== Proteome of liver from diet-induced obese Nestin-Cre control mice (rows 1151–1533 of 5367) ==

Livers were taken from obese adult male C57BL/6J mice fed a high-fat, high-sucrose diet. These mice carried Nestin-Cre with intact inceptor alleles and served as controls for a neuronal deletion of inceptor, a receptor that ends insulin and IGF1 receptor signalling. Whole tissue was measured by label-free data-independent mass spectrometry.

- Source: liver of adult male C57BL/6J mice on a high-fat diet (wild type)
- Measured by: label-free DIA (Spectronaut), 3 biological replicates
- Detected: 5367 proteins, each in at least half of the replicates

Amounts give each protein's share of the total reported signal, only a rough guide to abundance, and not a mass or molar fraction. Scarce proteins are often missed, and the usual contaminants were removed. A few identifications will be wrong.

gene	protein id	protein	abundance (ppm)
Apoc4	Q61268	Apolipoprotein C-IV	82
Bsg	P18572	Basigin	82
Psme2	P97372	Proteasome activator complex subunit 2	82
Btf3l4	Q9CQH7	Transcription factor BTF3 homolog 4	82
Txnrd1	Q9JMH6	Thioredoxin reductase 1, cytoplasmic	82
Mavs	Q8VCF0	Mitochondrial antiviral-signaling protein	82
Cct7	P80313	T-complex protein 1 subunit eta	81
Cenpv	Q9CXS4	Centromere protein V	81
Mri1	Q9CQT1	Methylthioribose-1-phosphate isomerase	81
Dctn1	O08788	Dynactin subunit 1	81
Amacr	O09174	Alpha-methylacyl-CoA racemase	80
Gsr	P47791	Glutathione reductase, mitochondrial	80
Bckdhb	Q6P3A8	2-oxoisovalerate dehydrogenase subunit beta, mitochondrial	80
Hspa4	Q3U2G2	Isoform of Q61316, Heat shock 70 kDa protein 4	80
Atad1	Q9D5T0	Outer mitochondrial transmembrane helix translocase	80
Ptbp1	P17225	Polypyrimidine tract-binding protein 1	80
Actn3	O88990	Alpha-actinin-3	80
Sephs1	Q8BH69	Selenide, water dikinase 1	80
Myo6	E9Q174	Isoform of Q64331, Unconventional myosin-6	80
Gng12	Q9DAS9	Guanine nucleotide-binding protein G(I)/G(S)/G(O) subunit gamma-12	80
Sh3glb2	Q8R3V5	Endophilin-B2	80
Serpinb1a	Q9D154	Leukocyte elastase inhibitor A	80
Steap4	Q923B6	Metalloreductase STEAP4	79
Rps28	P62858	Small ribosomal subunit protein eS28	79
Ndufa5	Q9CPP6	NADH dehydrogenase [ubiquinone] 1 alpha subcomplex subunit 5	79
Mia2	Q91ZV0	Melanoma inhibitory activity protein 2	79
Ei24	Q61070	Etoposide-induced protein 2.4	79
Eif4h	Q9WUK2	Eukaryotic translation initiation factor 4H	79
Pmpca	Q9DC61	Mitochondrial-processing peptidase subunit alpha	79
Hykk	Q5U5V2	Hydroxylysine kinase	79
Xpo1	Q6P5F9	Exportin-1	78
Col18a1	P39061	Collagen alpha-1(XVIII) chain	78
Arpc3	Q9JM76	Actin-related protein 2/3 complex subunit 3	78
Eif3c	Q8R1B4	Eukaryotic translation initiation factor 3 subunit C	78
Abcb7	Q61102	Iron-sulfur clusters transporter ABCB7, mitochondrial	78
Galt	Q03249	Galactose-1-phosphate uridylyltransferase	78
Trmt112	Q9DCG9	Multifunctional methyltransferase subunit TRM112-like protein	78
Psmc2	P46471	26S proteasome regulatory subunit 7	78
Acsf3	Q3URE1	Malonate--CoA ligase ACSF3, mitochondrial	78
Oxa1l	Q8BGA9	Mitochondrial inner membrane protein OXA1L	78
Tram1	Q91V04	Translocating chain-associated membrane protein 1	78
Abcc6	Q9R1S7	ATP-binding cassette sub-family C member 6	78
G6pdx	Q00612	Glucose-6-phosphate 1-dehydrogenase X	78
Anxa11	P97384	Annexin A11	77
Pcbd2	A0A0R4J1R7	Isoform of Q9CZL5, 4a-hydroxytetrahydrobiopterin dehydratase	77
Lrpprc	Q6PB66	Leucine-rich PPR motif-containing protein, mitochondrial	77
Ces3b	Q8VCU1	Carboxylesterase 3B	77
Ranbp1	P34022	Ran-specific GTPase-activating protein	77
Mtm1	Q9Z2C5	Myotubularin	77
Fkbp1a	P26883	Peptidyl-prolyl cis-trans isomerase FKBP1A	77
Aarsd1	Q3THG9	Alanyl-tRNA editing protein Aarsd1	77
Ybx1	P62960	Y-box-binding protein 1	77
Tmsb4x	P20065	Thymosin beta-4	77
Iars2	Q8BIJ6	Isoleucine--tRNA ligase, mitochondrial	77
Myg1	Q9JK81	MYG1 exonuclease	76
Ccdc25	Q78PG9	Coiled-coil domain-containing protein 25	76
Nars1	Q8BP47	Asparagine--tRNA ligase, cytoplasmic	76
Cluh	A0A0R4J140	Isoform of Q5SW19, Clustered mitochondria protein homolog	76
Pex14	Q9R0A0	Peroxisomal membrane protein PEX14	76
Gphn	Q8BUV3	Gephyrin	76
Eloc	P83940	Elongin-C	76
Prodh2	Q8VCZ9	Hydroxyproline dehydrogenase	75
Pex10	B1AUE5	Peroxisome biogenesis factor 10	75
Nedd4	P46935	E3 ubiquitin-protein ligase NEDD4	75
Vnn1	Q9Z0K8	Pantetheinase	75
Fermt2	Q8CIB5	Fermitin family homolog 2	75
Igbp1	Q61249	Immunoglobulin-binding protein 1	75
Selenbp2	A0A0R4J135	Isoform of Q63836, Selenium-binding protein 2	75
Psmd13	Q9WVJ2	26S proteasome non-ATPase regulatory subunit 13	75
Lrp1	Q91ZX7	Prolow-density lipoprotein receptor-related protein 1	75
Fam50a	Q9WV03	Protein FAM50A	75
S100a9	P31725	Protein S100-A9	75
Urod	P70697	Uroporphyrinogen decarboxylase	75
Pigr	O70570	Polymeric immunoglobulin receptor	75
Pdcd5	P56812	Programmed cell death protein 5	74
Fads1	Q920L1	Acyl-CoA (8-3)-desaturase	74
Capn2	O08529	Calpain-2 catalytic subunit	74
Cct3	P80318	T-complex protein 1 subunit gamma	74
Cadps	Q80TJ1	Calcium-dependent secretion activator 1	74
Psma1	Q9R1P4	Proteasome subunit alpha type-1	74
Ube2d3/Ube2d2	P61079	Ubiquitin-conjugating enzyme E2 D3	74
Bclaf1	F8WI22	Isoform of Q8K019, Bcl-2-associated transcription factor 1	74
Pafah2	Q8VDG7	Platelet-activating factor acetylhydrolase 2, cytoplasmic	74
Tmed9	Q99KF1	Transmembrane emp24 domain-containing protein 9	74
Ankrd55	Q8BLD6	Ankyrin repeat domain-containing protein 55	74
Kyat1	Q8BTY1	Kynurenine--oxoglutarate transaminase 1	74
Ap2b1	Q9DBG3	AP-2 complex subunit beta	74
Armc1	Q9D7A8	Armadillo repeat-containing protein 1	73
Cyp2a5	Q91X75	Isoform of P20852, Cyp2a4 protein	73
Lum	P51885	Lumican	73
Cyp2c23	E9Q5K4	Cytochrome P450 2C44	73
Prkar2a	A0A0A6YX73	Isoform of P12367, cAMP-dependent protein kinase type II-alpha regulatory subunit	73
Cyp4f15	Q8VCA4	Isoform of Q99N18, Cyp4f15 protein	73
Bpnt1	A0A1B0GRV0	Isoform of Q9Z0S1, 3'(2'),5'-bisphosphate nucleotidase 1	73
Mbl2	P41317	Mannose-binding protein C	73
Rad23a	P54726	UV excision repair protein RAD23 homolog A	73
Guk1	Q64520	Guanylate kinase	73
Nqo2	Q9JI75	Ribosyldihydronicotinamide dehydrogenase [quinone]	73
Gfus	P23591	GDP-L-fucose synthase	73
Atp11c	Q9QZW0	Phospholipid-transporting ATPase 11C	73
Tmed5	Q9CXE7	Transmembrane emp24 domain-containing protein 5	72
Nefm	P08553	Neurofilament medium polypeptide	72
Amfr	Q9R049	E3 ubiquitin-protein ligase AMFR	72
Sec16b	Q91XT4	Protein transport protein Sec16B	72
Clic4	Q9QYB1	Chloride intracellular channel protein 4	72
Dhcr7	O88455	7-dehydrocholesterol reductase	71
Clybl	Q8R4N0	Citramalyl-CoA lyase, mitochondrial	71
Prrc1	Q3UPH1	Protein PRRC1	71
Psmc6	P62334	26S proteasome regulatory subunit 10B	71
Stard10	Q9JMD3	START domain-containing protein 10	71
Plg	P20918	Plasminogen	71
Cttn	Q60598	Src substrate cortactin	71
Ufd1	P70362	Ubiquitin recognition factor in ER-associated degradation protein 1	71
Eif3k	Q9DBZ5	Eukaryotic translation initiation factor 3 subunit K	71
Casp7	P97864	Caspase-7	71
Rex1bd	Q9CYZ6	Required for excision 1-B domain-containing protein	70
Fkbp3	Q62446	Peptidyl-prolyl cis-trans isomerase FKBP3	70
Purb	O35295	Transcriptional regulator protein Pur-beta	70
Elavl1	P70372	ELAV-like protein 1	70
Clint1	Q5SUH6	Isoform of Q99KN9, Clathrin interactor 1	70
Vps35	Q9EQH3	Vacuolar protein sorting-associated protein 35	70
Pbld2	Q9CXN7	Phenazine biosynthesis-like domain-containing protein 2	70
Ces1c	P23953	Carboxylesterase 1C	70
Sfxn2	Q925N2	Sideroflexin-2	70
Abcg2	Q7TMS5	Broad substrate specificity ATP-binding cassette transporter ABCG2	70
Ctnnb1	Q02248	Catenin beta-1	69
Gnai2	P08752	Guanine nucleotide-binding protein G(i) subunit alpha-2	69
Nop56	Q9D6Z1	Nucleolar protein 56	69
Snx9	Q91VH2	Sorting nexin-9	69
Acat3	Q80X81	Acetyl-Coenzyme A acetyltransferase 3	69
Arpc4	P59999	Actin-related protein 2/3 complex subunit 4	69
Anxa7	Q07076	Annexin A7	69
Phpt1	Q9DAK9	14 kDa phosphohistidine phosphatase	69
Fndc3a	Q8BX90	Fibronectin type-III domain-containing protein 3A	69
Clu	Q06890	Clusterin	69
Snx2	Q9CWK8	Sorting nexin-2	69
Srm	Q64674	Spermidine synthase	69
Tfg	Q9Z1A1	PB1 domain-containing protein	68
Nfu1	Q9QZ23	NFU1 iron-sulfur cluster scaffold homolog, mitochondrial	68
Cnn3	Q9DAW9	Calponin-3	68
Ergic3	Q9CQE7	Endoplasmic reticulum-Golgi intermediate compartment protein 3	68
Snrpd1	P62315	Small nuclear ribonucleoprotein Sm D1	68
Sod3	O09164	Extracellular superoxide dismutase [Cu-Zn]	68
Glyctk	A0A0R4J1H2	Isoform of Q8QZY2, Glycerate kinase	68
Pnpt1	Q8K1R3	Polyribonucleotide nucleotidyltransferase 1, mitochondrial	68
Acot12	Q9DBK0	Acetyl-coenzyme A thioesterase	68
Blmh	Q8R016	Bleomycin hydrolase	67
Psmb7	P70195	Proteasome subunit beta type-7	67
Prpf8	Q99PV0	Pre-mRNA-processing-splicing factor 8	67
Arpc5l	Q9D898	Actin-related protein 2/3 complex subunit 5-like protein	67
Vcl	Q64727	Vinculin	67
Btf3	Q64152	Transcription factor BTF3	67
Cdh2	P15116	Cadherin-2	67
Tpd52l2	A2AUD5	Isoform of Q9CYZ2, Tumor protein D54	67
Rbks	Q8R1Q9	Ribokinase	67
Tvp23b	Q9D8T4	Golgi apparatus membrane protein TVP23 homolog B	67
Ndufb3	Q9CQZ6	NADH dehydrogenase [ubiquinone] 1 beta subcomplex subunit 3	67
Dusp3	Q9D7X3	Dual specificity protein phosphatase 3	66
Mapkapk2	P49138	MAP kinase-activated protein kinase 2	66
Bccip	Q9CWI3	BRCA2 and CDKN1A-interacting protein	66
Ndufc2	Q9CQ54	NADH dehydrogenase [ubiquinone] 1 subunit C2	66
Gsta2	P10648	Glutathione S-transferase A2	66
Ttyh1	Q9D3A9	Protein tweety homolog 1	66
Ube3a	O08759	Ubiquitin-protein ligase E3A	66
Ube2g1	P62254	Ubiquitin-conjugating enzyme E2 G1	66
Dkc1	Q9ESX5	H/ACA ribonucleoprotein complex subunit DKC1	66
Sec24a	Q3U2P1	Protein transport protein Sec24A	66
Bbox1	Q924Y0	Gamma-butyrobetaine dioxygenase	65
Npepps	Q11011	Puromycin-sensitive aminopeptidase	65
Naa10	Q9QY36	N-alpha-acetyltransferase 10	65
Hmbs	P22907	Porphobilinogen deaminase	65
Flad1	Q8R123	FAD synthase	65
Nubpl	Q9CWD8	Iron-sulfur cluster transfer protein NUBPL	65
Mrpl15	Q9CPR5	Large ribosomal subunit protein uL15m	65
Cpne1	Q8C166	Copine-1	65
Myl6	Q60605	Myosin light polypeptide 6	65
Hnrnpr	Q8VHM5	Heterogeneous nuclear ribonucleoprotein R	65
Diaph1	E9PV41	Isoform of O08808, Protein diaphanous homolog 1	64
Eppk1	Q8R0W0	Epiplakin	64
Ugt2b5	Q8K169	Isoform of P17717, UDP-glucuronosyltransferase	64
Nedd8	P29595	Ubiquitin-like protein NEDD8	64
Eml2	Q7TNG5	Echinoderm microtubule-associated protein-like 2	64
Irgm1	Q60766	Immunity-related GTPase family M protein 1	64
Cyp4b1	Q64462	Cytochrome P450 4B1	64
Ttc39c	Q8VE09	Tetratricopeptide repeat protein 39C	64
Slc38a4	Q8R1S9	Sodium-coupled neutral amino acid transporter 4	64
Col6a3	E9PWQ3	Collagen, type VI, alpha 3	64
Gcn1	E9PVA8	Stalled ribosome sensor GCN1	64
Npc2	Q9Z0J0	NPC intracellular cholesterol transporter 2	64
Aifm2	Q8BUE4	Ferroptosis suppressor protein 1	64
Erp29	P57759	Endoplasmic reticulum resident protein 29	63
Slc16a1	P53986	Monocarboxylate transporter 1	63
Dcun1d4	Q8CCA0	DCN1-like protein 4	63
Ehd1	Q9WVK4	EH domain-containing protein 1	63
Actn1	A1BN54	Isoform of Q7TPR4, Alpha-actinin cytoskeletal isoform	63
Hnrnpu	Q8VEK3	Heterogeneous nuclear ribonucleoprotein U	63
Fam210a	Q8BGY7	Protein FAM210A	63
Thyn1	Q91YJ3	Thymocyte nuclear protein 1	63
Gm21992	F7BGR7	Gm21992 readthrough, Predicted gene 21992	63
Spryd4	Q91WK1	SPRY domain-containing protein 4	63
Gsn	P13020	Gelsolin	63
Ddx17	Q501J6	Probable ATP-dependent RNA helicase DDX17	63
Ighg2c	A0A0A6YY53	Isoform of F6TQW2, Immunoglobulin heavy constant gamma 2C	62
Nucb1	Q02819	Nucleobindin-1	62
Asrgl1	Q8C0M9	Isoaspartyl peptidase/L-asparaginase	62
Mrpl47	Q8K2Y7	Large ribosomal subunit protein uL29m	62
Metap1	Q8BP48	Methionine aminopeptidase 1	62
Acnat2	Q8BGG9	Acyl-coenzyme A amino acid N-acyltransferase 2	62
Tars3	Q8BLY2	Threonine--tRNA ligase 2, cytoplasmic	62
Cradd	O88843	Death domain-containing protein CRADD	62
Rps5	P97461	Small ribosomal subunit protein uS7	62
Sf1	Q64213	Splicing factor 1	61
Ptges2	Q8BWM0	Prostaglandin E synthase 2	61
Tuba3a	P05214	Tubulin alpha-3 chain	61
Bpgm	P15327	Bisphosphoglycerate mutase	61
Hnrnpul2	Q00PI9	Heterogeneous nuclear ribonucleoprotein U-like protein 2	61
Apoh	Q01339	Beta-2-glycoprotein 1	61
Sbds	P70122	Ribosome maturation protein SBDS	61
Eif4a1	P60843	Eukaryotic initiation factor 4A-I	61
Lpcat3	Q91V01	Lysophospholipid acyltransferase 5	61
Snu13	Q9D0T1	NHP2-like protein 1	61
Mtnd1	P03888	NADH-ubiquinone oxidoreductase chain 1	61
Ifitm3	Q9CQW9	Interferon-induced transmembrane protein 3	61
Ndufa11	Q9D8B4	NADH dehydrogenase [ubiquinone] 1 alpha subcomplex subunit 11	61
Timm10	P62073	Mitochondrial import inner membrane translocase subunit Tim10	61
Ralb	Q9JIW9	Ras-related protein Ral-B	61
Cct5	P80316	T-complex protein 1 subunit epsilon	60
Psmb1	O09061	Proteasome subunit beta type-1	60
Atp6v1e1	P50518	V-type proton ATPase subunit E 1	60
Myo1c	Q9WTI7	Unconventional myosin-Ic	60
Mocos	Q14CH1	Molybdenum cofactor sulfurase	60
Plbd1	Q8VCI0	Phospholipase B-like 1	60
Anp32a	O35381	Acidic leucine-rich nuclear phosphoprotein 32 family member A	60
Abcc3	B2RX12	ATP-binding cassette sub-family C member 3	60
Prodh	Q9WU79	Proline dehydrogenase 1, mitochondrial	60
Kif1b	Q60575	Kinesin-like protein KIF1B	60
Snrpb	P27048	Small nuclear ribonucleoprotein-associated protein B	60
Ppp1r21	Q3TDD9	Protein phosphatase 1 regulatory subunit 21	60
Prpsap1	Q9D0M1	Phosphoribosyl pyrophosphate synthase-associated protein 1	60
Phf5a	P83870	PHD finger-like domain-containing protein 5A	59
Tmed7	D3YZZ5	GOLD domain-containing protein	59
Ywhaq	P68254	14-3-3 protein theta	59
Aimp1	P31230	Aminoacyl tRNA synthase complex-interacting multifunctional protein 1	59
Aass	Q99K67	Alpha-aminoadipic semialdehyde synthase, mitochondrial	59
Aacs	Q9D2R0	Acetoacetyl-CoA synthetase	59
Ppp1r7	Q3UM45	Protein phosphatase 1 regulatory subunit 7	59
Lpp	Q8BFW7	Lipoma-preferred partner homolog	59
Cnbp	P53996	CCHC-type zinc finger nucleic acid binding protein	59
Ugt2b34	Q8K154	UDP-glucuronosyltransferase	59
Lss	Q8BLN5	Lanosterol synthase	59
Cyp1a2	P00186	Cytochrome P450 1A2	59
Mrpl28	Q9D1B9	Large ribosomal subunit protein bL28m	59
Nme3	Q9WV85	Nucleoside diphosphate kinase 3	59
Ubxn1	Q922Y1	UBX domain-containing protein 1	59
Pfkl	P12382	ATP-dependent 6-phosphofructokinase, liver type	59
Eif3i	Q9QZD9	Eukaryotic translation initiation factor 3 subunit I	58
Fam210b	Q9D8B6	Protein FAM210B, mitochondrial	58
Acot11	Q8VHQ9	Acyl-coenzyme A thioesterase 11	58
Septin10	Q8C650	Septin-10	58
Stat5a	P42230	Signal transducer and activator of transcription 5A	58
Skp1	Q9WTX5	S-phase kinase-associated protein 1	58
Pfkfb1	P70266	6-phosphofructo-2-kinase/fructose-2,6-bisphosphatase 1	58
Ppt1	O88531	Palmitoyl-protein thioesterase 1	58
Trap1	Q9CQN1	Heat shock protein 75 kDa, mitochondrial	58
Vat1	Q62465	Synaptic vesicle membrane protein VAT-1 homolog	58
Syap1	Q9D5V6	Synapse-associated protein 1	58
Ubqln1	Q8R317	Ubiquilin-1	58
Rbm14	Q8C2Q3	RNA-binding protein 14	58
Erp44	Q9D1Q6	Endoplasmic reticulum resident protein 44	58
Dglucy	Q8BH86	D-glutamate cyclase, mitochondrial	58
Hnrnpm	Q9D0E1	Heterogeneous nuclear ribonucleoprotein M	58
Npm1	Q61937	Nucleophosmin	58
Usp14	Q9JMA1	Ubiquitin carboxyl-terminal hydrolase 14	58
Efhd2	Q8C845	Isoform of Q9D8Y0, EF-hand domain-containing protein D2	58
Ap1b1	O35643	AP-1 complex subunit beta-1	57
Eif4b	Q8BGD9	Eukaryotic translation initiation factor 4B	57
Pdlim1	O70400	PDZ and LIM domain protein 1	57
Acp6	Q8BP40	Lysophosphatidic acid phosphatase type 6	57
Esyt1	Q3U7R1	Extended synaptotagmin-1	57
Clmn	Q8C5W0	Calmin	57
Agmo	Q8BS35	Alkylglycerol monooxygenase	57
Fus	P56959	RNA-binding protein FUS	57
Pcyt1a	P49586	Choline-phosphate cytidylyltransferase A	57
Grn	P28798	Progranulin	57
Uggt1	Q6P5E4	UDP-glucose:glycoprotein glucosyltransferase 1	57
Snrnp70	Q62376	U1 small nuclear ribonucleoprotein 70 kDa	57
Pex11b	Q9Z210	Peroxisomal membrane protein 11B	57
Pls3	Q99K51	Plastin-3	57
U2af2	P26369	Splicing factor U2AF 65 kDa subunit	57
Hnrnpd	Q60668	Heterogeneous nuclear ribonucleoprotein D0	57
Idh3g	P70404	Isocitrate dehydrogenase [NAD] subunit gamma 1, mitochondrial	57
Trim25	Q61510	E3 ubiquitin/ISG15 ligase TRIM25	57
Cyfip1	Q7TMB8	Cytoplasmic FMR1-interacting protein 1	57
Vmp1	Q99KU0	Vacuole membrane protein 1	57
Cfi	Q61129	Complement factor I	57
Pcnp	Q6P8I4	PEST proteolytic signal-containing nuclear protein	56
Cope	O89079	Coatomer subunit epsilon	56
Abcb11	Q9QY30	Bile salt export pump	56
Ddi2	A2ADY9	Protein DDI1 homolog 2	56
Atl2	Q6PA06	Atlastin-2	56
Isoc2a	P85094	Isochorismatase domain-containing protein 2A	56
Sec23ip	Q6NZC7	SEC23-interacting protein	56
Dctn2	Q99KJ8	Dynactin subunit 2	56
Ncln	Q8VCM8	BOS complex subunit NCLN	56
Jagn1	Q5XKN4	Protein jagunal homolog 1	56
Bid	P70444	BH3-interacting domain death agonist	56
Hpcal1	P62748	Hippocalcin-like protein 1	56
Agpat4	Q8K4X7	1-acyl-sn-glycerol-3-phosphate acyltransferase delta	56
Cygb	Q9CX80	Cytoglobin	56
Srp54	P14576	Signal recognition particle subunit SRP54	56
Tm9sf3	Q9ET30	Transmembrane 9 superfamily member 3	55
Arpc1a	Q9R0Q6	Actin-related protein 2/3 complex subunit 1A	55
Cul4a	Q3TCH7	Cullin-4A	55
Snrpa1	P57784	U2 small nuclear ribonucleoprotein A'	55
Pigs	Q6PD26	GPI-anchor transamidase component PIGS	55
Csnk1d	Q9DC28	Casein kinase I isoform delta	55
Abce1	P61222	ATP-binding cassette sub-family E member 1	55
Acy3	Q91XE4	N-acyl-aromatic-L-amino acid amidohydrolase (carboxylate-forming)	55
Trim2	Q9ESN6	Tripartite motif-containing protein 2	55
Timm8b	P62077	Mitochondrial import inner membrane translocase subunit Tim8 B	55
Rigi	Q6Q899	Antiviral innate immune response receptor RIG-I	55
Chchd5	Q9CQP3	Coiled-coil-helix-coiled-coil-helix domain-containing protein 5	55
Abracl	Q4KML4	Costars family protein ABRACL	55
Psma4	Q9R1P0	Proteasome subunit alpha type-4	55
Uck1	P52623	Uridine-cytidine kinase 1	55
Dcn	P28654	Decorin	55
Dcun1d1	Q9QZ73	DCN1-like protein 1	55
Msn	P26041	Moesin	55
Adh4	Q9QYY9	All-trans-retinol dehydrogenase [NAD(+)] ADH4	54
Abhd11	Q8K4F5	sn-1-specific diacylglycerol lipase ABHD11	54
Ifi35	Q9D8C4	Interferon-induced 35 kDa protein homolog	54
Ccdc85a	Q5SP85	Coiled-coil domain-containing protein 85A	54
Enpp1	P06802	Ectonucleotide pyrophosphatase/phosphodiesterase family member 1	54
Itih4	A6X935	Inter alpha-trypsin inhibitor, heavy chain 4	54
Apex1	P28352	DNA repair nuclease/redox regulator APEX1	54
Cyp2c70	Q91W64	Cytochrome P450 2C70	54
Fkbp4	P30416	Peptidyl-prolyl cis-trans isomerase FKBP4	54
Acp1	Q9D358	Low molecular weight phosphotyrosine protein phosphatase	54
Bag3	Q9JLV1	BAG family molecular chaperone regulator 3	54
Lasp1	Q61792	LIM and SH3 domain protein 1	54
Ybx3	Q9JKB3	Y-box-binding protein 3	54
Gldc	Q91W43	Glycine dehydrogenase (decarboxylating), mitochondrial	54
Kng1	O08677	Kininogen-1	54
Cul3	Q9JLV5	Cullin-3	54
Ifi47	Q61635	IRG-type G domain-containing protein	54
Ugt1a6b	K9J7B2	UDP-glucuronosyltransferase	54
Dnm1	P39053	Dynamin-1	54
Ddx25	Q9QY15	ATP-dependent RNA helicase DDX25	53
Ambp	Q07456	Protein AMBP	53
Sult1b1	Q9QWG7	Sulfotransferase 1B1	53
Fxn	O35943	Frataxin, mitochondrial	53
Srgap3	Q812A2	SLIT-ROBO Rho GTPase-activating protein 3	53
Fkbp8	O35465	Peptidyl-prolyl cis-trans isomerase FKBP8	53
Gars1	Q9CZD3	Glycine--tRNA ligase	53
Echdc3	Q9D7J9	Enoyl-CoA hydratase domain-containing protein 3, mitochondrial	53
Nfs1	Q9Z1J3	Cysteine desulfurase	53
Nnmt	O55239	Nicotinamide N-methyltransferase	53
Kars1	Q99MN1	Lysine--tRNA ligase	53
Ppp2cb/Ppp2ca	P62715	Serine/threonine-protein phosphatase 2A catalytic subunit beta isoform	53
Ece1	Q4PZA2	Endothelin-converting enzyme 1	53
Gda	Q9R111	Guanine deaminase	53
Bgn	P28653	Biglycan	53
Celf1	P28659	CUGBP Elav-like family member 1	53
Eif5b	Q05D44	Eukaryotic translation initiation factor 5B	53
Timm13	P62075	Mitochondrial import inner membrane translocase subunit Tim13	53
Abca6	Q8K441	ATP-binding cassette sub-family A member 6	53
Srpra	Q9DBG7	Signal recognition particle receptor subunit alpha	53
Lgals3	P16110	Galectin-3	53
Nsf	P46460	Vesicle-fusing ATPase	53
Sorbs1	A0A668KL65	Isoform of Q62417, Sorbin and SH3 domain-containing protein 1	53
Srsf1	Q6PDM2	Serine/arginine-rich splicing factor 1	52
Asph	Q8BSY0	Aspartyl/asparaginyl beta-hydroxylase	52
Col6a2	Q02788	Collagen alpha-2(VI) chain	52
Cald1	E9QA16	Isoform of E9QA15, Caldesmon 1	52
Sec61a1	P61620	Protein transport protein Sec61 subunit alpha isoform 1	52
Fam98b	Q80VD1	Protein FAM98B	52
Tbl2	Q9R099	Transducin beta-like protein 2	52
Safb2	Q80YR5	Scaffold attachment factor B2	52
Hax1	O35387	HCLS1-associated protein X-1	52
Mrps5	Q99N87	Small ribosomal subunit protein uS5m	52
Nutf2	P61971	Nuclear transport factor 2	52
Apoc2	Q05020	Apolipoprotein C-II	52
Nudt21	Q9CQF3	Cleavage and polyadenylation specificity factor subunit 5	52